Title: OCH1, Initiation-specific alpha-1,6-mannosyltransferase in Saccharomyces cerevisiae

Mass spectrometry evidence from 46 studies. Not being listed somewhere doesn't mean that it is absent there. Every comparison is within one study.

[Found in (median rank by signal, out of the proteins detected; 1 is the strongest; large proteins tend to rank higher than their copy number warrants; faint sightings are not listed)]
- colonies [rank 1600 of 2500 (1 study)]
- cultured cells [rank 2100 of 3700 (37 studies, middle half 1600 to 2300)]

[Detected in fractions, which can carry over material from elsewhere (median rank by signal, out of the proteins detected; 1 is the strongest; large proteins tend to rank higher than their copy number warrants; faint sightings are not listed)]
- cultured cells, carbonate-washed membranes [rank 280 of 2900 (1 study)]
- cultured cells, ER membranes, Rtn1 immunoisolation [rank 420 of 2300 (1 study)]
- cultured cells, ER membranes, Elo3 immunoisolation [rank 480 of 2100 (1 study)]
- cultured cells, vacuolar membrane [rank 620 of 2600 (1 study)]
- cultured cells, crude membranes [rank 750 of 3500 (1 study)]
- cultured cells, 24,000 g pellet [rank 880 of 3400 (1 study)]
- cultured cells, nucleus [rank 900 of 3400 (1 study)]
- cultured cells, 12,000 g pellet [rank 1100 of 3600 (1 study)]

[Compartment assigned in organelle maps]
- Golgi apparatus [yeast cells]
- golgi apparatus [yeast cells]

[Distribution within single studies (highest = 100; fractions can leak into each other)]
- fractions of cultured cells: carbonate-washed membranes 100, ER membranes, Rtn1 immunoisolation 69, crude membranes 45, whole 17
- fractions of cultured cells: 24,000 g pellet 100, 12,000 g pellet 85, 78,000 g pellet 46, 6,000 g pellet 42, down to 3,000 g pellet 23

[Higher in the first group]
- wild-type Saccharomyces cerevisiae cells grown in SCD medium | tunicamycin (4 h) vs untreated | 2.9× (n=4)
- wild-type Saccharomyces cerevisiae cells grown in SCD medium | tunicamycin (2 h) vs untreated | 1.7× (n=4)
- wild-type Saccharomyces cerevisiae cells grown in SCD medium | tunicamycin (4 h) vs untreated, in rpn4 deletion cells | 2× (n=4)
- whole-cell homogenate of Saccharomyces cerevisiae (strain SSY122) cells grown in SCD medium | 8 mM DTT (2 h) vs untreated | 5.3× (n=3)
- whole-cell homogenate of Saccharomyces cerevisiae (strain SSY122) cells grown in SCD medium | 2 ug/ml tunicamycin (3 h) vs untreated | 4× (n=3)
- Saccharomyces cerevisiae cells | ethanol vs glucose as carbon source, wild type | 1.5× (n=4)
- vacuoles isolated from Saccharomyces cerevisiae cells | vps1 deletion vs wild type | 2.2× (n=3)

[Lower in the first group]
- Saccharomyces cerevisiae cells | 42 °C for 60 min vs 25 °C, wild type | 2× (n=3)
- clarified lysate of Saccharomyces cerevisiae BY4742 cells from log-phase culture | desiccated and rehydrated soluble fraction vs total lysate | 2.4× (n=3)

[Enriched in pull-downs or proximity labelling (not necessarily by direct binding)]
- anti-GFP pull-downs from Saccharomyces cerevisiae cells expressing GFP, induced with galactose for 5 h | GFP-Mrp17 pull-down vs GFP alone | 2.9× (n=4)

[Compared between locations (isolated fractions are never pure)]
- Saccharomyces cerevisiae cells expressing Elo3 bait grown in SCD complete medium | Elo3-isolated ER membranes vs whole cell lysate | 16× higher (n=3)
- Saccharomyces cerevisiae cells expressing Rtn1 bait grown in SCD complete medium | Rtn1-isolated ER membranes vs whole cell lysate | 16× higher (n=3)